T30F21.20, AT1G78460 protein, Arabidopsis thaliana

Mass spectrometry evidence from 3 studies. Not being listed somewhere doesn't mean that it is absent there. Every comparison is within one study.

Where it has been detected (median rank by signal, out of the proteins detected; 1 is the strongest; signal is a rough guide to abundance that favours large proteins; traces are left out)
• whole plant — rank 4400 of 10000 (1 study)
• seedling — rank 4300 of 6800 (1 study)

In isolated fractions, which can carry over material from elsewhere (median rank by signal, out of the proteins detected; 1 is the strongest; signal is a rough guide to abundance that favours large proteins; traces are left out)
• leaf apoplast, apoplastic fluid (Arabidopsis thaliana with Albugo candida) — rank 60 of 2000 (1 study)
• leaf apoplast, apoplastic fluid (Arabidopsis thaliana with Albugo laibachii) — rank 140 of 2000 (1 study)
• leaf apoplast, apoplastic fluid — rank 340 of 1800 (1 study)

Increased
• Albugo candida Nc2 infection (10 days) vs uninfected [apoplastic fluid from leaves of Arabidopsis thaliana]: 11-fold (n=3)